Rhodotorula toruloides RHTO_07870 Amid-like NADH oxidoreductase

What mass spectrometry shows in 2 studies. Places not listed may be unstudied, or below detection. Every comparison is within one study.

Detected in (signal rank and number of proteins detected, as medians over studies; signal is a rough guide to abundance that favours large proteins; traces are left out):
  cultured cells; #980 of 2800 (1 study)

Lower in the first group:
  Rhodotorula toruloides CBS 14 cells grown in batch bioreactor cultures under nitrogen limitation; xylose vs glucose as sole carbon source: 2.2× (n=3)
  Rhodotorula toruloides cells grown on xylose in batch bioreactors; 168 h late stationary phase vs 48 h exponential phase: quantified only in Reference 48 h (n=3)